## ELF2 ETS-related transcription factor Elf-2, Homo sapiens

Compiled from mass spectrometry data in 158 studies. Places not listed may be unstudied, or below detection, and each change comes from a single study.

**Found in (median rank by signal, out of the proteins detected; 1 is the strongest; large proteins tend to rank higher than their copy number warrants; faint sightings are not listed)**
- OCI cells	no. 870 of 2900 (1 study)
- iPSC-derived myoblasts	no. 1500 of 5700 (1 study)
- D283 Med cells	no. 2600 of 9600 (1 study)
- MDA-MB-231-LM2 cells	no. 2300 of 5600 (1 study)
- Ramos cells	no. 2600 of 6800 (1 study)
- SEM cells	no. 2900 of 8100 (1 study)
- SK-BR-3 cells	no. 2500 of 5600 (1 study)
- Merkel cell carcinoma xenograft tumor (Homo sapiens with Mus musculus)	no. 3500 of 11000 (1 study)
- OCI-Ly1 cells	no. 3100 of 7900 (1 study)
- T47D cells	no. 2600 of 5600 (1 study)
- BE(2)-C cells	no. 2100 of 3500 (1 study)
- A549-ACE2 cells (Homo sapiens with Severe acute respiratory syndrome coronavirus 2)	no. 2700 of 5200 (1 study)
- iPSC-derived cardiomyocytes	no. 4400 of 11000 (1 study)
- HEK293T cells	no. 3800 of 7800 (8 studies, middle half 2800 to 4500)
- 1321N1 cells	no. 4500 of 11000 (1 study)
- embryoid bodies	no. 3700 of 7200 (1 study)
- Jurkat cells	no. 3900 of 7700 (5 studies, 1100 to 5600)
- HUVEC	no. 4200 of 8500 (1 study)
- MDA-MB-468 cells	no. 4200 of 8200 (2 studies, 2400 to 5900)
- K029A cells	no. 3700 of 6300 (1 study)
- RKO cells	no. 3900 of 7000 (3 studies, 770 to 5200)
- KYSE-270 cells	no. 4200 of 8300 (1 study)
- HAP1 cells	no. 4000 of 7200 (7 studies, 2700 to 6200)
- 2-cell embryo	no. 3700 of 6100 (1 study)
- telencephalic organoids	no. 3600 of 5900 (1 study)
- IMR-90 cells	no. 4400 of 8800 (1 study)
- naive T cells	no. 3500 of 5400 (1 study)
- skin tumor	no. 3900 of 6500 (1 study)
- SH-SY5Y cells	no. 4700 of 9400 (5 studies, 4700 to 6500)
- K562 cells	no. 4100 of 7300 (8 studies, middle half 3200 to 5000)
- GAMG cells	no. 4000 of 6600 (1 study)
- HT-29 cells	no. 4400 of 8300 (2 studies, 3500 to 5400)
- MDA-MB-231 cells	no. 4300 of 7600 (2 studies, 2200 to 6300)
- aortic endothelial cells	no. 4600 of 8600 (1 study)
- SK-N-BE(2) cells	no. 4300 of 7600 (1 study)
- T-ALL cells	no. 4300 of 7500 (1 study)
- HMC3 cells	no. 4500 of 8100 (2 studies, 4100 to 4800)
- LS180 cells	no. 5300 of 11000 (1 study)
- MIA PaCa-2 cells	no. 4200 of 7000 (1 study)
- HaCaT cells (Homo sapiens with Human alphaherpesvirus 1)	no. 4100 of 6600 (1 study)
- CD34+ hematopoietic stem/progenitor cells	no. 4300 of 7000 (1 study)
- BT-474 cells	no. 4500 of 7700 (2 studies, 2600 to 6400)
- Huh7 cells	no. 5100 of 9800 (3 studies, 4700 to 6200)
- brain endothelial cells	no. 4700 of 8500 (1 study)
- HepG2 cells	no. 4400 of 7300 (5 studies, 4100 to 6400)
- HL-60 cells	no. 4000 of 5900 (1 study)
- NALM-6 cells	no. 4800 of 8100 (1 study)
- HEK293 cells	no. 4600 of 7600 (10 studies, middle half 3600 to 4700)
- THP-1 cells	no. 4100 of 6100 (4 studies, 2200 to 4700)
- prostate cancer cells	no. 5200 of 9600 (1 study)
- embryonic stem cells	no. 4800 of 8100 (4 studies, 3800 to 6300)
- A2780 cells	no. 4600 of 7300 (1 study)
- SU.86.86 cells	no. 4800 of 7900 (1 study)
- OPM-2 cells	no. 4900 of 8100 (1 study)
- germinal vesicle oocytes	no. 4200 of 6000 (1 study)
- kidney endothelial cells	no. 5000 of 8500 (1 study)
- MV4-11 cells	no. 5000 of 8400 (2 studies, 4900 to 5100)
- U2OS cells	no. 5100 of 8700 (3 studies, 4300 to 6200)
- U937 cells	no. 4700 of 7300 (1 study)
- MD55A3 cells	no. 4800 of 7700 (1 study)
- JJN-3 cells	no. 5100 of 8400 (1 study)
- RC-K8 cells	no. 4900 of 7800 (1 study)
- liver endothelial cells	no. 5100 of 8400 (1 study)
- HCT116 cells	no. 5500 of 9900 (2 studies, 5400 to 5700)
- A375 cells	no. 5300 of 9000 (1 study)
- HaCaT cells	no. 5000 of 8100 (2 studies, 4000 to 6000)
- lung endothelial cells	no. 5200 of 8500 (1 study)
- QBI-293 cells	no. 4800 of 7000 (1 study)
- induced pluripotent stem cells	no. 4900 of 7300 (3 studies, 4400 to 5100)
- cancer cell lines	no. 4900 of 7300 (1 study)
- TT cells	no. 5200 of 8100 (1 study)
- LNCaP cells	no. 5100 of 7600 (2 studies, 4200 to 6000)
- NCI-H929 cells	no. 5400 of 8500 (1 study)
- MCF-7 cells	no. 5100 of 7700 (6 studies, 1900 to 5600)
- LP-1 cells	no. 5300 of 8100 (1 study)
- NCI-H660 cells	no. 5800 of 9500 (1 study)
- Flp-In 293 cells	no. 5200 of 7700 (1 study)
- COR-L24 cells	no. 5500 of 8500 (1 study)
- HT-1080 cells	no. 5600 of 8500 (2 studies, 5200 to 6000)
- medulloblastoma	no. 5500 of 8200 (1 study)
- medulloblastoma tumor	no. 5600 of 8300 (1 study)
- cardiac endothelial cells	no. 5600 of 8400 (1 study)
- SNU-C5 cells	no. 5600 of 8000 (1 study)
- SNU-C5 cells (Homo sapiens with Escherichia coli)	no. 6000 of 9100 (1 study)
- trophectoderm-like cells	no. 5900 of 8600 (1 study)
- mobilized peripheral blood CD34+ cells	no. 5800 of 8300 (1 study)
- Flp-In T-REx 293 cells	no. 5800 of 8300 (1 study)
- SK-MEL-28 cells	no. 7100 of 11000 (1 study)

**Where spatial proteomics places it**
- nucleus	NCI-H1568 cells, NCI-H1975 cells, NCI-H2009 cells, NCI-H727 cells, HEK293 cells
- nucleosol	HCC827 cells, MCF7 cells, NCI-H322 cells

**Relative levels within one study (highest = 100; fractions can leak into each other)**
- bone cancer cell lines 100, autonomic ganglia cancer cell lines 74, esophagus cancer cell lines 73, prostate cancer cell lines 73, down to thyroid cancer cells 31
- HCC1187 cells 100, LCC2 cells 86, HCC1937 cells 86, MCF7 cells 80, down to BT-549 cells 55
- CAL-51 cells 100, MCF7 cells 72, T47D cells 55, BT-20 cells 53, down to MDA-MB-157 cells 48
- MDA-MB-453 cells 100, HCC1937 cells 89, HCC1599 cells 77, SUM185PE cells 72, down to HCC2157 cells 55
- fractions of neural stem cells: nucleus 100, whole 25, cytosol 13

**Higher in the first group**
- gemcitabine plus JNK-IN-8 vs gemcitabine alone, in human A375 melanoma cells: 1.8x (n=3)
- embryoid bodies vs iPSCs, in embryoid bodies differentiated from human hi12 iPSCs vs human hi12 induced pluripotent stem cells: 1.4x (n=3)
- MG132 (from 2 h after infection) vs no MG132, in vaccinia virus infection at 12 h, in human HFFF-TERT fibroblasts: 2.1x (n=3)
- day 4 vs day 0 of neuronal differentiation, in H9 human embryonic stem cells differentiating into induced neurons by NGN2 induction: 1.3x (n=2)
- day 6 vs day 0 of neuronal differentiation, in H9 human embryonic stem cells differentiating into induced neurons by NGN2 induction: 1.4x (n=2)
- iPSC 201B7 vs parental dermal fibroblasts, in human induced pluripotent stem cells 201B7 vs human dermal fibroblasts HDF1388 in culture: 2.6x (n=3)
- large cell neuroendocrine carcinoma vs adenocarcinoma, in early-stage non-small cell lung cancer tumours: 1.6x (n=10)
- doxycycline-induced expanded PABPN1 (Ala16) vs vehicle, in cytosolic fraction of human MB135 myoblasts with inducible PABPN1 Ala16: 2.9x (n=3)
- day 18 vs day 0 of neuronal induction, 3D culture, in human ReNcell neural stem cells differentiated into neurons: 1.6x (n=2)
- differentiated vs undifferentiated, wild type, in human SH-SY5Y neuroblastoma cells: 1.9x (n=3)
- reconditioning with whole blood vs decellularized, in tissue-engineered human veins: 1.4x (n=15)

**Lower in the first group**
- PeS-9 (4 µM, 4 h) vs DMSO vehicle, in human 22Rv1 prostate cancer cells: 1.6x (n=3)
- bleomycin (60 ug/mL, 72 h) vs DMSO control, in human A549 lung adenocarcinoma cells: 1.7x (n=5)
- EBV infection (4 days) vs uninfected, in primary B cells isolated from human peripheral blood and cultured: 1.4x (n=3)
- EBV infection (7 days) vs uninfected, in primary B cells isolated from human peripheral blood and cultured: 1.3x (n=3)
- EBV infection (14 days) vs uninfected, in primary B cells isolated from human peripheral blood and cultured: 1.3x (n=3)
- EBV infection (28 days) vs uninfected, in primary B cells isolated from human peripheral blood and cultured: 1.4x (n=3)
- cortical organoids (IDMA medium) vs undifferentiated iPSCs, in 10-week cortical organoids differentiated from human induced pluripotent stem cells vs human induced pluripotent stem cells (UCLiOO017-A-1 line): quantified only in iPSC (n=3)
- covalent PIN1 inhibitor CL41 vs DMSO, in cultured human cells: 1.3x (n=2)
- 5 µM FRB44 vs untreated, in patient-derived GNS166 glioma stem cells cultured as adherent neural stem cell cultures: 1.9x (n=4)
- 5 µM FRB56 vs untreated, in patient-derived GNS166 glioma stem cells cultured as adherent neural stem cell cultures: 2.2x (n=4)
- 14 days on 2D polystyrene vs day 0, in CD34-positive hematopoietic stem cells from mobilized peripheral blood of healthy donors, expanded in vitro: 2.7x (n=4)
- 14 days on 3D PDMS scaffolds vs day 0, in CD34-positive hematopoietic stem cells from mobilized peripheral blood of healthy donors, expanded in vitro: 2.9x (n=4)
- acetaminophen plus interleukin-6 vs interleukin-6 alone, in human HepG2 hepatoma cells: 1.6x (n=3)
- acetaminophen vs DMSO vehicle, in human HepG2 hepatoma cells: 1.7x (n=3)
- vaccinia virus 8 h vs 18 h mock, in human HFFF-TERT fibroblasts: 1.6x (n=3)
- vaccinia virus 12 h vs 18 h mock, in human HFFF-TERT fibroblasts: 1.6x (n=3)
- vaccinia virus 18 h vs 18 h mock, in human HFFF-TERT fibroblasts: 1.8x (n=3)
- RSL3 vs vehicle (DMSO), in human HT-1080 fibrosarcoma cells: 1.4x (n=3)
- replicative senescent vs proliferative, both ATP-supplemented, in NP-40-insoluble fraction of human IMR90 lung fibroblasts: 1.9x (n=4)
- replicative senescent vs proliferative, in NP-40-soluble fraction of human IMR90 lung fibroblasts: 1.5x (n=4)
- Inflachromene (5 days) vs untreated, in proliferative early-passage human IMR90 lung fibroblasts: 2.6x (n=3)
- day 7 of neuronal induction vs undifferentiated iPSCs, in human iPSC-derived cells carrying doxycycline-inducible NGN2, cultured feeder-free: 1.6x (n=3)
- day 10 of neuronal differentiation vs undifferentiated iPSCs, in human KOLF2.1J iPSCs differentiated into neurons in culture: 2.5x (n=5)
- day 14 of neuronal differentiation vs undifferentiated iPSCs, in human KOLF2.1J iPSCs differentiated into neurons in culture: 3.6x (n=5)
- day 5 vs day 3 of doxycycline-induced NGN3 differentiation, in human NGN3-inducible iPSC-derived neurons (NGN3m line) differentiated in culture: quantified only in Day 3 (n=3)
- CTL019 CAR-T cells (3 days) vs no CAR-T cells, non-targeting control, in human JeKo-1 mantle cell lymphoma cells with CRISPR activation: 1.5x (n=3)
- heat shock (0 h recovery) vs mock shock, in NP-40-soluble proteins of human K562 cells: 4.9x (n=3)
- heat shock (1 h recovery) vs mock shock, in NP-40-soluble proteins of human K562 cells: 2.5x (n=3)
- compound T (48 h) vs DMSO, in human LNCaP cells: 2.4x (n=3)
- STARD7 shRNA knockdown vs control shRNA, in human MCF7 breast cancer cells: 1.6x (n=3)
- tamoxifen-resistant (TAMR) vs parental, both serum-starved and unstimulated, in human MCF7 breast cancer cells: 2x (n=3)
- tamoxifen-resistant (TAMR) cells with 4-hydroxytamoxifen vs parental cells in normal medium, in human MCF7 breast cancer cells: 1.6x (n=3)
- palbociclib (7 days) vs DMSO, in serum-containing medium, in human MDA-MB-231 breast cancer cells: 1.4x (n=2)
- palbociclib (7 days) vs DMSO, serum-free medium for the last 24 h, in human MDA-MB-231 breast cancer cells: 1.5x (n=3)
- radioresistant vs parental (radiosensitive), in human MDA-MB-231 triple-negative breast cancer cells: 1.8x (n=3)
- E14 (1 µM, 18 h) vs DMSO, in human MM.1S multiple myeloma cells: 1.8x (n=4)
- PRLX-93936 (500 nM, 10 h) vs DMSO, in human PANC-1 pancreatic cancer cells: 1.8x (n=3)
- RMC-7977 (168 h) vs DMSO, in human PANC-1 pancreatic cancer cells: 1.7x (n=3)
- sotorasib (5 days) vs DMSO, in human pancreatic ductal adenocarcinoma cells: 1.8x (n=3)
- 5 uM brequinar (7 days) vs DMSO, in human PaTu-8902 pancreatic cancer cells: 1.4x (n=3)
- 5 uM brequinar (24 h) vs DMSO, in human PaTu-8988T pancreatic cancer cells: 1.3x (n=3)
- PC3 prostate cancer cells vs benign RWPE-1 cells, both in MEM, in human PC3 prostate cancer cells vs human RWPE-1 benign prostate epithelial cells: 4x (n=3)
- compound T (48 h) vs DMSO, in human PC3 cells: 2.3x (n=3)
- differentiation for 10 days vs undifferentiated, wild type, in human SH-SY5Y neuroblastoma cells: 1.8x (n=3)
- Semliki Forest virus infection vs mock, in human THP-1 cells: 3.5x (n=4)
- 1 nM R1881 for 28 h vs DMSO, in human VCaP prostate cancer cells after 2 days in hormone-deprived medium: 1.7x (n=3)
- TA shRNA knockdown vs no knockdown, both with doxycycline for 9 days, in human WaGa Merkel cell carcinoma cells: 1.6x (n=3)
- etoposide-resistant WERI-ETOR vs parental WERI-RB1, in human WERI-RB1 retinoblastoma cells: 1.7x (n=5)

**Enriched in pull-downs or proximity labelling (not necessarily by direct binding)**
- PU.1-BirA vs NLS-BirA, in BirA fusion streptavidin pull-downs from human CTV-1 cells: 2.6x (n=3)
- PU.1 ΔQ-BirA vs NLS-BirA, in BirA fusion streptavidin pull-downs from human CTV-1 cells: 2.7x (n=3)
- PIH1D1 BioID vs EGFP BioID, starvation, in streptavidin pull-downs of BioID-labelled proteins from human Flp-In T-REx 293 cells: 2.1x (n=3)
- METTL3-BirA* (C-terminal) pull-down vs BirA* alone, in streptavidin BioID pull-downs from human HEK293 T-REx Flp-In cells: 2.1x (n=4)
- IQGAP3 promoter region 1 DNA pull-down vs control pull-down, in biotinylated DNA pull-downs from nuclear extracts of human glioblastoma stem cells: quantified only in promoter region 1 (n=2)
- IQGAP3 promoter region 2 DNA pull-down vs control pull-down, in biotinylated DNA pull-downs from nuclear extracts of human glioblastoma stem cells: quantified only in promoter region 2 (n=2)
- TurboID-TTC5 pull-down vs untagged cells, both DMSO, in streptavidin pull-downs of biotinylated proteins from human Flp-In T-REx HEK293 cells: 2.3x (n=2)
- BirA*Flag-tLT330 pull-down vs BirA*Flag alone, in streptavidin pull-downs from human HEK293 cells: 2.6x (n=3)
- tLT330-BirA*Flag pull-down vs BirA*Flag alone, in streptavidin pull-downs from human HEK293 cells: 4.2x (n=3)
- GlcNAz labeling vs no GlcNAz, in GlcNAz click-chemistry pull-downs from human HEK293T cells: 5.3x (n=3)
- MAFG miniTurbo pull-down (DMSO) vs NLS-miniTurbo control, in streptavidin pull-downs of biotinylated proteins from human HEK293T cells expressing miniTurbo fusions: quantified only in MAFG DMSO (n=2)
- IRF9-TurboID vs TurboID-GFP, both with IFN-α2 for 120 min, in streptavidin pull-downs of biotinylated proteins from human MRC-5/hTERT lung fibroblasts expressing TurboID fusions: quantified only in IRF9 120 min (n=3)
- C/EBPα p30-BirA vs BirA alone, in neutravidin pull-downs of biotinylated proteins from human NB4 cells expressing BirA ligase: 3.5x (n=4)
- TurboID-PML wild type vs TurboID alone, in streptavidin pull-downs from human U2OS cell lines stably expressing TurboID constructs: quantified only in PML WT (n=3)
- myc-BirA*-TLE1 proximity labelling vs myc-BirA* alone, in streptavidin pull-downs from human U2OS cells expressing myc-BirA* constructs: 2.1x (n=2)
- myc-BirA*-TLE3 proximity labelling vs myc-BirA* alone, in streptavidin pull-downs from human U2OS cells expressing myc-BirA* constructs: 2.2x (n=2)
- TurboID-Δ133p53β pull-down vs TurboID alone, in streptavidin pull-downs from human U2OS Flp-In T-REx cells expressing TurboID fusions, induced with tetracycline for 24 h: quantified only in Δ133p53β (n=3)

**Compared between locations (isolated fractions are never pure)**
- nucleus vs cytosol, resting cells, in Homo sapiens CD4+ T cells: 4x higher (n=3)
- nuclear fraction vs cytoplasmic fraction, in Homo sapiens HEK293F cells: 5.5x higher (n=4)
- HT-29 cells vs iPSCs, in Homo sapiens: 1.4x higher (n=3)
- nucleus vs cytosol, in human neural stem cells: 4.8x higher (n=4)

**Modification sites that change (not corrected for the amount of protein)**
- S107 phosphorylation (Q15723): 10% serum (10 min) vs untreated, in human DLD-1 cells: 1.5x higher (n=4)
- S185 phosphorylation (Q15723): cisplatin for 24 h vs untreated, V5 control cells, in human OVCAR5 ovarian cancer cells: 2x higher (n=4)
- S191 phosphorylation (Q15723): cisplatin for 24 h vs untreated, V5 control cells, in human OVCAR5 ovarian cancer cells: 1.7x higher (n=4)
- S363 phosphorylation (Q15723): 10% serum (10 min) vs untreated, in human cardiac myocytes (HCM) in culture: 5.2x higher (n=4)
- S424 phosphorylation (Q15723): 10% serum (10 min) vs untreated, in human BT-474 cells: 1.6x higher (n=4)
- S424 phosphorylation (Q15723): 10% serum (10 min) vs untreated, in human cardiac myocytes (HCM) in culture: 39x lower (n=4)
- S424 phosphorylation (Q15723): 10% serum (10 min) vs untreated, in human DLD-1 cells: 1.6x higher (n=4)
- S424 phosphorylation (Q15723): Salmonella infection (30 min) vs uninfected, in human HCT116 cells: 4x higher (n=3)
- S424 phosphorylation (Q15723): Salmonella infection (2 h) vs uninfected, in human HCT116 cells: 2x higher (n=3)
- S424 phosphorylation (Q15723): Salmonella infection for 2 h vs 30 min, in human HCT116 cells: 1.8x lower (n=3)
- S424 phosphorylation (Q15723): vvDD-IL2 vaccinia virus infection vs mock, in human PANC-1 pancreatic carcinoma cells: 1.3x higher (n=4)
- T374 phosphorylation (Q15723): 10% serum (10 min) vs untreated, in human DLD-1 cells: 32x lower (n=4)